Title: Canis lupus BCAM (Basal cell adhesion molecule)

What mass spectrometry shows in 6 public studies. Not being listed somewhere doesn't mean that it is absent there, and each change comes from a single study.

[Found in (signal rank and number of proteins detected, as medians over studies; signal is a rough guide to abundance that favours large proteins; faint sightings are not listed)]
* mammary tumor  #150 of 2000 (1 study)
* cerebrospinal fluid  #510 of 1000 (1 study)
* endothelial colony-forming cells  #1400 of 7200 (1 study)

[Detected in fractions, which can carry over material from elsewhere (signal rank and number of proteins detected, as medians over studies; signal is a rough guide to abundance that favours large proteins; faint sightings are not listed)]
* MDCK cells, extracellular vesicles  #53 of 780 (1 study)

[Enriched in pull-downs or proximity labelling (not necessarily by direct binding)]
* claudin 18.1 pull-down vs GFP alone, in anti-GFP pull-downs from MDCK-C7 cells expressing tagged human claudins or GFP: quantified only in Claudin 18.1 (n=4)
* Pals1-APEX2-EGFP (0 min) vs NES-APEX2 control, in streptavidin pull-downs of APEX2 proximity-labelled proteins from MDCK-II cells: 2.4-fold (n=4)